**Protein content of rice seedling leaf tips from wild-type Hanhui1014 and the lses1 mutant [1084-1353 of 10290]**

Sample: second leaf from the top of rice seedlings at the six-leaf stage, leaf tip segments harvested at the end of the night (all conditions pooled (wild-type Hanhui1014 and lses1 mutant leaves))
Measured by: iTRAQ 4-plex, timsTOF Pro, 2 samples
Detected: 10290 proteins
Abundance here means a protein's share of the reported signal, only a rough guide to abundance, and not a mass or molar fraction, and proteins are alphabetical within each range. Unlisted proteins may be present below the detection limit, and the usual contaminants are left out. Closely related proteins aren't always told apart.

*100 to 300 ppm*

| gene or accession | accession | name |
| --- | --- | --- |
| A0A0E0FGW9 | A0A0E0FGW9 | Phospholipase D |
| A0A0E0FGX0 | A0A0E0FGX0 | Phospholipase D |
| A0A0E0FJI5 | A0A0E0FJI5 | CTLH domain-containing protein |
| A0A0E0FL94 | A0A0E0FL94 | Uncharacterized protein |
| A0A0E0FN63 | A0A0E0FN63 | GTP-binding protein |
| A0A0E0FNV0 | A0A0E0FNV0 | Riboflavin synthase |
| A0A0E0FPL7 | A0A0E0FPL7 | PsbP C-terminal domain-containing protein |
| A0A0E0FPP8 | A0A0E0FPP8 | Protein SGT1 homolog |
| A0A0E0FU50 | A0A0E0FU50 | Glutamine synthetase |
| A0A0E0FWC2 | A0A0E0FWC2 | Bifunctional aspartate aminotransferase and glutamate/aspartate-prephenate aminotransferase |
| A0A0E0FWS0 | A0A0E0FWS0 | phosphoribosylformylglycinamidine synthase |
| A0A0E0FWS2 | A0A0E0FWS2 | phosphoribosylformylglycinamidine synthase |
| A0A0E0FWZ0 | A0A0E0FWZ0 | peptidylprolyl isomerase |
| A0A0E0FZX5 | A0A0E0FZX5 | 40S ribosomal protein S4 |
| A0A0E0G0D7 | A0A0E0G0D7 | NADP-dependent oxidoreductase domain-containing protein |
| A0A0E0G0Q8 | A0A0E0G0Q8 | Proteasome subunit alpha type |
| A0A0E0G430 | A0A0E0G430 | Aspartate aminotransferase |
| A0A0E0G472 | A0A0E0G472 | phosphoenolpyruvate carboxylase |
| A0A0E0G8S3 | A0A0E0G8S3 | Photosynthetic NDH subunit of lumenal location 2, chloroplastic |
| A0A0E0GA83 | A0A0E0GA83 | Ferredoxin thioredoxin reductase alpha chain domain-containing protein |
| A0A0E0GAK9 | A0A0E0GAK9 | 3-isopropylmalate dehydratase |
| A0A0E0GBX9 | A0A0E0GBX9 | monodehydroascorbate reductase (NADH) |
| A0A0E0GC86 | A0A0E0GC86 | ADP/ATP translocase |
| A0A0E0GCI2 | A0A0E0GCI2 | Uncharacterized protein |
| A0A0E0GDS7 | A0A0E0GDS7 | AAA+ ATPase domain-containing protein |
| A0A0E0GES8 | A0A0E0GES8 | S-(hydroxymethyl)glutathione dehydrogenase |
| A0A0E0GEU7 | A0A0E0GEU7 | NAD-dependent epimerase/dehydratase domain-containing protein |
| A0A0E0GFG7 | A0A0E0GFG7 | 4a-hydroxytetrahydrobiopterin dehydratase |
| A0A0E0GG83 | A0A0E0GG83 | Uncharacterized protein |
| A0A0E0GHK1 | A0A0E0GHK1 | CN hydrolase domain-containing protein |
| A0A0E0GK09 | A0A0E0GK09 | Peptidylprolyl isomerase |
| A0A0E0GK10 | A0A0E0GK10 | Peptidylprolyl isomerase |
| A0A0E0GNU5 | A0A0E0GNU5 | Jacalin-type lectin domain-containing protein |
| A0A0E0GNY9 | A0A0E0GNY9 | Ubiquinone biosynthesis protein |
| A0A0E0GVQ4 | A0A0E0GVQ4 | NAD(P)-binding domain-containing protein |
| A0A0E0GZY0 | A0A0E0GZY0 | 2-oxoglutarate dehydrogenase, mitochondrial |
| A0A0E0H0A3 | A0A0E0H0A3 | Acetyl-coenzyme A synthetase |
| A0A0E0H0A4 | A0A0E0H0A4 | Acetyl-coenzyme A synthetase |
| A0A0E0H1P4 | A0A0E0H1P4 | PDZ domain-containing protein |
| A0A0E0H1P5 | A0A0E0H1P5 | PDZ domain-containing protein |
| A0A0E0H2Z5 | A0A0E0H2Z5 | isocitrate dehydrogenase (NADP(+)) |
| A0A0E0H3N2 | A0A0E0H3N2 | NAD(P)H-quinone oxidoreductase subunit M, chloroplastic |
| A0A0E0H6X8 | A0A0E0H6X8 | Plasma membrane ATPase |
| A0A0E0H9Q2 | A0A0E0H9Q2 | AIG1-type G domain-containing protein |
| A0A0E0HC32 | A0A0E0HC32 | Uncharacterized protein |
| A0A0E0HHS7 | A0A0E0HHS7 | threonine synthase |
| A0A0E0HIV1 | A0A0E0HIV1 | Translation initiation factor IF-2, chloroplastic |
| A0A0E0HJ20 | A0A0E0HJ20 | SAM domain-containing protein |
| A0A0E0HJC6 | A0A0E0HJC6 | Nucleoside diphosphate kinase |
| A0A0E0HLB6 | A0A0E0HLB6 | Uncharacterized protein |
| A0A0E0HRV6 | A0A0E0HRV6 | Uncharacterized protein |
| A0A0E0HST0 | A0A0E0HST0 | Elongation factor 1-gamma |
| A0A0E0HUN2 | A0A0E0HUN2 | NADH:ubiquinone reductase (non-electrogenic) |
| A0A0E0HV33 | A0A0E0HV33 | Maintenance of Photosystem II under High light 2 C-terminal domain-containing protein |
| A0A0E0HWV2 | A0A0E0HWV2 | MD-2-related lipid-recognition domain-containing protein |
| A0A0E0HX41 | A0A0E0HX41 | glucan endo-1,3-beta-D-glucosidase |
| A0A0E0HZR1 | A0A0E0HZR1 | cinnamyl-alcohol dehydrogenase |
| A0A0E0I0C9 | A0A0E0I0C9 | Glutathione S-transferase |
| A0A0E0I0E4 | A0A0E0I0E4 | Plastid lipid-associated protein/fibrillin conserved domain-containing protein |
| A0A0E0I3L6 | A0A0E0I3L6 | Translation elongation factor EF1B beta/delta subunit guanine nucleotide exchange domain-containing protein |
| A0A0E0I5P0 | A0A0E0I5P0 | Peroxidase |
| A0A0E0I5Z1 | A0A0E0I5Z1 | Lon protease homolog mitochondrial |
| A0A0E0I7J4 | A0A0E0I7J4 | Rubredoxin-like domain-containing protein |
| A0A0E0I988 | A0A0E0I988 | aspartate carbamoyltransferase |
| A0A0E0IA42 | A0A0E0IA42 | Polyadenylate-binding protein |
| A0A0E0IAB8 | A0A0E0IAB8 | enoyl-[acyl-carrier-protein] reductase (NADH) |
| A0A0E0ICN1 | A0A0E0ICN1 | Uncharacterized protein |
| A0A0E0ICZ6 | A0A0E0ICZ6 | NADH:flavin oxidoreductase/NADH oxidase N-terminal domain-containing protein |
| A0A0E0IL64 | A0A0E0IL64 | Histidine kinase/HSP90-like ATPase domain-containing protein |
| A0A0E0IPN9 | A0A0E0IPN9 | Profilin |
| A0A0E0J6T5 | A0A0E0J6T5 | ACT domain-containing protein ACR |
| A0A0E0J7M2 | A0A0E0J7M2 | PsbP C-terminal domain-containing protein |
| A0A0E0J938 | A0A0E0J938 | cysteine desulfurase |
| A0A1D9CEX0 | A0A1D9CEX0 | Chloroplast ferredoxin-dependent glutamate synthase |
| A0A2Z3F1L8 | A0A2Z3F1L8 | Peptide-methionine (R)-S-oxide reductase |
| ACC2 | B9FK36 | Acetyl-CoA carboxylase 2 |
| ADHIII | A2XAZ3 | Alcohol dehydrogenase class-3 |
| APR1 | Q6Z4A7 | Probable 5'-adenylylsulfate reductase 1, chloroplastic |
| atpA | Q7DNB0 | ATP synthase subunit alpha chloroplastic |
| B1099D03.28 | Q5N821 | Putative formylglycineamide ribotide amidotransferase |
| B1377B10.13 | Q6ASV4 | Glutamate decarboxylase |
| C740ERIPDM | Q949D1 | 3-isopropylmalate dehydratase |
| CAD1 | Q8H859 | Probable cinnamyl alcohol dehydrogenase 1 |
| CBP1 | P37890 | Serine carboxypeptidase 1 |
| Cyp1 | Q40672 | Peptidyl-prolyl cis-trans isomerase |
| GLN1-1 | P14656 | Glutamine synthetase cytosolic isozyme 1-1 |
| GLU | Q69RJ0 | Ferredoxin-dependent glutamate synthase, chloroplastic |
| GWD3 | Q2QTC2 | Phosphoglucan, water dikinase, chloroplastic |
| H0219H12.5 | Q01IJ2 | H0219H12.5 protein |
| H1005F08.12 | Q01MN2 | H1005F08.12 protein |
| IPMDHSU | Q6URQ0 | 3-isopropylmalate dehydratase small subunit |
| K0253H11.38 | C8TFM3 | Polyadenylate-binding protein |
| LOC_Os03g01750 | Q10SY1 | Protein tyrosine phosphatase putative expressed |
| LOC_Os03g03670 | Q10SA9 | Expressed protein |
| LOC_Os03g28160 | Q10K23 | Jacalin-like lectin domain containing protein expressed |
| LOC_Os03g55280 | Q93Y73 | Aspartate-semialdehyde dehydrogenase family protein expressed |
| LOC_Os12g05650 | Q2QXL3 | ACT domain-containing protein putative expressed |
| LOC_Os12g08830 | Q2QWM6 | Os12g0190200 protein |
| LOC_Os12g35580 | Q2QP59 | Os12g0541000 protein |
| LOC_Os12g38000 | Q2QNF3 | 60S ribosomal protein L2 |
| MDAR2 | Q8S3R2 | Monodehydroascorbate reductase 2, peroxisomal |
| MDAR5 | Q84PW3 | Monodehydroascorbate reductase 5, chlorplastic |
| MSRA2-1 | Q7XUP7 | Peptide methionine sulfoxide reductase A2-1 |
| MSRB3 | Q6AUK5 | Peptide methionine sulfoxide reductase B3, chloroplastic |
| ndhM | Q7FB12 | NAD(P)H-quinone oxidoreductase subunit M, chloroplastic |
| OJ1118_D07.22 | Q6ZLL2 | Peptidylprolyl isomerase |
| OJ1124_G07.11 | Q6Z5K5 | Sucrase-like protein |
| OJ1457_D07.117 | Q7F190 | Malic enzyme |
| OJ1528D07.3 | Q9SNK8 | Uncharacterized protein OJ1528D07.3 |
| OJ1714_H10.115 | Q8H559 | Os07g0159800 protein |
| OPR7 | Q6Z965 | 12-oxophytodienoate reductase 7 |
| Os01g0102600 | Q0JRG4 | Os01g0102600 protein |
| Os01g0338600 | Q5ZB95 | Cyanobacteria-specific protein-like |
| Os01g0500900 | Q943W5 | Tyrosine--tRNA ligase |
| Os01g0617900 | Q0JL78 | Os01g0617900 protein |
| Os01g0871300 | Q5N9Z8 | Os01g0871300 protein |
| Os01g0894700 | Q5JLV2 | Os01g0894700 protein |
| Os02g0244700 | Q6EUD7 | Os02g0244700 protein |
| Os02g0588500 | Q6YY47 | Os02g0588500 protein |
| Os02g0638300 | Q6H5V4 | Os02g0638300 protein |
| Os02g0655300 | Q6H6I1 | 3-isopropylmalate dehydratase small subunit-like |
| Os02g0690800 | Q6ZGS9 | Os02g0690800 protein |
| Os02g0718900 | P31691 | ADP,ATP carrier protein, mitochondrial |
| Os02g0725100 | B7EW17 | Os02g0725100 protein |
| Os02g0744000 | Q6Z2U3 | Os02g0744000 protein |
| Os02g0815500 | Q0DWH1 | Alcohol dehydrogenase class-3 |
| Os02g0816800 | Q6K6A4 | Os02g0816800 protein |
| Os03g0100200 | Q10T66 | Expressed protein |
| Os03g0128800 | A0A0P0VSL6 | Os03g0128800 protein |
| Os03g0175600 | Q10R10 | Hydrolase carbon-nitrogen family protein expressed |
| Os03g0399800 | Q0DRB3 | Os03g0399800 protein |
| Os03g0405100 | Q7Y0E6 | LOC496049 protein putative expressed |
| Os03g28160 | Q94LF2 | Putative salt-induced protein |
| Os04g0390000 | Q0JDN5 | Os04g0390000 protein |
| Os04g0404800 | A0A0P0WAB9 | Acetyl-coenzyme A synthetase |
| Os04g0459900 | B7EBF9 | Os04g0459900 protein |
| Os04g0656100 | Q7XPY2 | Plasma membrane ATPase |
| Os04g0665800 | Q84P62 | OSJNBa0087O24.10 protein |
| Os05g0147500 | Q6ASR0 | Os05g0147500 protein |
| Os05g0151400 | Q0DKN6 | Os05g0151400 protein |
| Os05g0595400 | Q5TKF4 | Nucleoside diphosphate kinase |
| Os06g0152100 | Q5VMJ3 | Profilin LP04 |
| Os06g0705100 | Q5Z8V3 | Os06g0705100 protein |
| Os07g0133700 | B7F8B9 | Peptidylprolyl isomerase |
| Os07g0168600 | Q0D8C5 | Os07g0168600 protein |
| Os07g0188233 | C7J528 | Peptidylprolyl isomerase |
| Os07g0470700 | Q0D6K6 | Os07g0470700 protein |
| Os07g0509800 | A0A0P0X6V5 | Os07g0509800 protein |
| Os07g0614500 | Q40680 | Elongation factor 1-delta 1 |
| Os08g0327400 | Q6Z0I4 | Enoyl-[acyl-carrier-protein] reductase [NADH] 1, chloroplastic |
| Os09g0277800 | Q6H5J0 | Enoyl-[acyl-carrier-protein] reductase [NADH] 2, chloroplastic |
| Os09g0571400 | Q651B0 | Peptidyl-prolyl cis-trans isomerase |
| Os12g0152700 | A0A0P0Y723 | Os12g0152700 protein |
| Os12g0514500 | Q0IN14 | Hsp90 protein expressed |
| Os12g0541000 | B7FAH8 | Os12g0541000 protein |
| OSIGBa0096P03.7 | Q01LD8 | OSIGBa0096P03.7 protein |
| OSIGBa0101P20.6 | Q01I76 | Isocitrate dehydrogenase |
| OSIGBa0158D24.1 | Q01KM8 | Plasma membrane ATPase |
| OsI_00024 | B8ACS2 | Inactive shikimate kinase like 1, chloroplastic |
| OsI_00588 | B8ADH7 | Phospholipase D |
| OsI_01216 | A2WMZ2 | CTLH domain-containing protein |
| OsI_01750 | B8A7H0 | Uncharacterized protein |
| OsI_02083 | A2WQF7 | Tyrosine--tRNA ligase |
| OsI_020954 | P83647 | Profilin LP04 |
| OsI_02420 | A2WRD4 | Uncharacterized protein |
| OsI_02877 | B8ABW3 | PsbP C-terminal domain-containing protein |
| OsI_02921 | B8ABY6 | Protein SGT1 homolog |
| OsI_04601 | A2WXF0 | Bifunctional aspartate aminotransferase and glutamate/aspartate-prephenate aminotransferase |
| OsI_04765 | B8A7T9 | peptidylprolyl isomerase |
| OsI_05494 | A2WZV1 | 40S ribosomal protein S4 |
| OsI_05655 | B8AGY1 | NADP-dependent oxidoreductase domain-containing protein |
| OsI_05746 | B8AHG2 | Proteasome subunit alpha type |
| OsI_07859 | A2X6L9 | glycerophosphodiester phosphodiesterase |
| OsI_08214 | A2X7M2 | Ferredoxin thioredoxin reductase alpha chain domain-containing protein |
| OsI_08324 | A2X7X9 | 3-isopropylmalate dehydratase |
| OsI_08537 | B8AGS8 | Acetylornithine deacetylase |
| OsI_08631 | A2X8R9 | monodehydroascorbate reductase (NADH) |
| OsI_08713 | B8AHM8 | ADP/ATP translocase |
| OsI_08760 | A2X947 | Uncharacterized protein |
| OsI_08911 | B8AIF7 | Uncharacterized protein |
| OsI_09197 | A2XAB9 | AAA+ ATPase domain-containing protein |
| OsI_09605 | A2XBF5 | 4a-hydroxytetrahydrobiopterin dehydratase |
| OsI_09830 | B8AMD3 | Uncharacterized protein |
| OsI_10226 | B8APC6 | CN hydrolase domain-containing protein |
| OsI_11938 | A2XHP8 | Jacalin-type lectin domain-containing protein |
| OsI_11973 | B8AJS4 | Ubiquinone biosynthesis protein |
| OsI_13132 | A2XKY8 | Proteasome subunit beta |
| OsI_13624 | B8AK88 | aspartate-semialdehyde dehydrogenase |
| OsI_14111 | B8AMC4 | NAD(P)-binding domain-containing protein |
| OsI_15669 | B8AT82 | 2-oxoglutarate dehydrogenase, mitochondrial |
| OsI_16165 | B8AUQ8 | PDZ domain-containing protein |
| OsI_16352 | A2XUR5 | peptide-methionine (S)-S-oxide reductase |
| OsI_16579 | B8ARN5 | Isocitrate dehydrogenase |
| OsI_17734 | A2XYF8 | Plasma membrane ATPase |
| OsI_17824 | B8AVZ8 | Plastid lipid-associated protein/fibrillin conserved domain-containing protein |
| OsI_18450 | B8AY70 | PDZ domain-containing protein |
| OsI_19330 | A2Y2U1 | Uncharacterized protein |
| OsI_21320 | A2Y8E0 | Ferredoxin--NADP reductase, leaf isozyme 1, chloroplastic |
| OsI_23436 | B8B3U4 | Elongation factor 1-gamma 2 |
| OsI_23767 | A2YF78 | Glutaredoxin-dependent peroxiredoxin |
| OsI_24219 | B8B1S0 | NADH:ubiquinone reductase (non-electrogenic) |
| OsI_24389 | B8B267 | Maintenance of Photosystem II under High light 2 C-terminal domain-containing protein |
| OsI_24792 | A2YHW8 | Peptidylprolyl isomerase |
| OsI_24970 | A2YIC9 | MD-2-related lipid-recognition domain-containing protein |
| OsI_25042 | A2YIJ5 | glucan endo-1,3-beta-D-glucosidase |
| OsI_25185 | B8B7Y1 | Peptidylprolyl isomerase |
| OsI_25937 | B8B5Y0 | Plastid lipid-associated protein/fibrillin conserved domain-containing protein |
| OsI_26153 | A2YLQ3 | Thioredoxin domain-containing protein |
| OsI_26464 | A2YML2 | Protein THYLAKOID FORMATION1, chloroplastic |
| OsI_27183 | B8B5I7 | Ferredoxin-dependent glutamate synthase, chloroplastic |
| OsI_27415 | A2YQ56 | Lon protease homolog, mitochondrial |
| OsI_27923 | B8BAY9 | Uncharacterized protein |
| OsI_28439 | A2YSY8 | aspartate carbamoyltransferase |
| OsI_28799 | B8B9S9 | enoyl-[acyl-carrier-protein] reductase (NADH) |
| OsI_29482 | A2YVX7 | NADH:flavin oxidoreductase/NADH oxidase N-terminal domain-containing protein |
| OsI_30663 | B8BDP7 | enoyl-[acyl-carrier-protein] reductase (NADH) |
| OsI_31743 | B8BCQ3 | Histidine kinase/HSP90-like ATPase domain-containing protein |
| OsI_32475 | A2Z498 | Peptidyl-prolyl cis-trans isomerase |
| OsI_32967 | A2Z5P1 | cinnamyl-alcohol dehydrogenase |
| OsI_36813 | B8BLI9 | Proteasome subunit alpha type |
| OsI_37728 | A2ZIS7 | PsbP C-terminal domain-containing protein |
| OsI_37959 | B8BP32 | Carboxypeptidase |
| OsI_38512 | B8BM57 | Histidine kinase/HSP90-like ATPase domain-containing protein |
| OsI_38616 | B8BMC0 | Riboflavin synthase |
| OsI_38771 | A2ZLS7 | Uncharacterized protein |
| OSJNBa0031O09.06 | Q8LLP2 | Glutamate decarboxylase |
| OSJNBb0008G24.9 | Q7F2K1 | Putative aspartate aminotransferase |
| OSJNBb0081B07.22 | Q852A3 | Expressed protein |
| OSJNBb0118P14.12 | Q7X8V5 | Acetyl-coenzyme A synthetase |
| OsJ_01975 | B9EX61 | LrgB-like family protein, expressed |
| OsJ_04389 | B9EVB7 | peptidylprolyl isomerase |
| OsJ_11170 | B9F8W6 | Uncharacterized protein |
| OsJ_11205 | B9F8X9 | Ubiquinone biosynthesis protein |
| OsJ_14584 | B9FEW6 | 2-oxoglutarate dehydrogenase, mitochondrial |
| OsJ_14684 | B9FF02 | Acetyl-coenzyme A synthetase |
| OsJ_15052 | Q7XUW0 | OSJNBa0072F16.5 protein |
| OsJ_16461 | A3AY68 | Plasma membrane ATPase |
| OsJ_19780 | B9FLX9 | Nucleoside diphosphate kinase |
| OsJ_23382 | B9FVX4 | Peptidylprolyl isomerase |
| OsJ_24188 | B9FX50 | Plastid lipid-associated protein/fibrillin conserved domain-containing protein |
| OsJ_25120 | A3BM61 | Translation elongation factor EF1B beta/delta subunit guanine nucleotide exchange domain-containing protein |
| OsJ_26896 | B9G0B8 | enoyl-[acyl-carrier-protein] reductase (NADH) |
| OsJ_30772 | B9G7K8 | Translation initiation factor IF-2, chloroplastic |
| OsJ_35474 | B9GC84 | PsbP C-terminal domain-containing protein |
| OsJ_35828 | B9GCR7 | CBM20 domain-containing protein |
| OsJ_36277 | B9GDE8 | SAM domain-containing protein |
| OsPupK04-1 | C5NNQ4 | Uncharacterized protein |
| P0009H10.17-1 | Q655G1 | Os06g0684000 protein |
| P0402A09.24 | Q7F2E6 | p0402A09.24 protein |
| P0451H06.101 | Q6Z050 | Polyadenylate-binding protein |
| P0560C03.1 | Q6L4H5 | Os05g0549700 protein |
| P0575F10.14 | Q6Z718 | Os02g0123500 protein |
| P0577B11.138 | Q84SC5 | Os08g0162600 protein |
| P0672D08.45 | Q655K8 | Uncharacterized protein P0672D08.45 |
| P0686E09.32-1 | Q5ZDI7 | Os01g0617900 protein |
| P0686E09.32-2 | Q5ZDI6 | Os01g0617900 protein |
| PAE1 | Q9LSU1 | Proteasome subunit alpha type-5 |
| PAF1 | P52428 | Proteasome subunit alpha type-1 |
| PBD1 | Q9LST6 | Proteasome subunit beta type-2 |
| PLD1 | Q43007 | Phospholipase D alpha 1 |
| PRXIIE-1 | Q69TY4 | Peroxiredoxin-2E-1, chloroplastic |
| Q9FYX8 | Q9FYX8 | Phosphoenolpyruvate carboxylase |
| RIC1 | P40392 | Ras-related protein RIC1 |
| rpl22 | A0A0E0J8M8 | Carboxypeptidase |
| RPS4 | P49398 | Small ribosomal subunit protein eS4 |
| RPT1A | P0DKJ9 | 26S proteasome regulatory subunit 7A |
| RPT1B | P0DKK0 | 26S proteasome regulatory subunit 7B |
| SGT1 | Q0JL44 | Protein SGT1 homolog |
| SPP | Q69TY5 | Stromal processing peptidase, chloroplastic |
| THF1 | Q84PB7 | Protein THYLAKOID FORMATION1, chloroplastic |